# rlmE (Ribosomal RNA large subunit methyltransferase E) in Pseudomonas aeruginosa

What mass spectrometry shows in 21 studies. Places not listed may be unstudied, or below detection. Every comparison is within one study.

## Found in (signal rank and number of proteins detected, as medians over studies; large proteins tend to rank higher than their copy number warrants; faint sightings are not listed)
cultured cells (Pseudomonas aeruginosa with Pseudomonas phage phiKZ); no. 1300 of 3000 (2 studies, 1200 to 1300)
cultured cells; no. 1300 of 2700 (16 studies, middle half 960 to 1500)
cultured cells (Pseudomonas aeruginosa with Pseudomonas phage WCHPA-P1); no. 1600 of 3400 (1 study)
intracellular in epithelial cells (Pseudomonas aeruginosa with Homo sapiens); no. 1900 of 4200 (1 study)

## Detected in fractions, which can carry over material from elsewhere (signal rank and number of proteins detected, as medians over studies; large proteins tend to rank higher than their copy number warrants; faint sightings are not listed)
cultured cells, extracellular vesicles; no. 410 of 1800 (1 study)
cultured cells, soluble fraction; no. 650 of 2200 (1 study)

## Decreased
Pseudomonas aeruginosa PAO1 cells | 10 µM D3 vs DMSO | 1.5-fold (n=4)

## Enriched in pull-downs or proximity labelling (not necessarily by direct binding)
probe-labelled, biotin-enriched proteins from Pseudomonas aeruginosa PAO1 cells | heme probe IW39 vs DMSO, cells grown in minimal medium | 5.9-fold (n=4)